== Os02g0235600, Os02g0235600 protein, Oryza sativa ==

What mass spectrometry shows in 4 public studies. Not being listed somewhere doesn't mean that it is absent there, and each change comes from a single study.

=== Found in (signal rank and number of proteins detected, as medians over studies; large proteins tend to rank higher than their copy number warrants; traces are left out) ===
- seed	#250 of 6000 (1 study)
- cultured cells	#240 of 1900 (1 study)
- leaf	#1400 of 7700 (2 studies, 960 to 1800)

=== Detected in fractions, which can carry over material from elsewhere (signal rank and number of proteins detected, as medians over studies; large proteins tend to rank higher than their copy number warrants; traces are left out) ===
- mature grain, starch granules	#310 of 1200 (1 study)

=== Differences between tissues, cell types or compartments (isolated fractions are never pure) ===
- seed vs leaf, in Oryza sativa: 5.4x higher (n=3)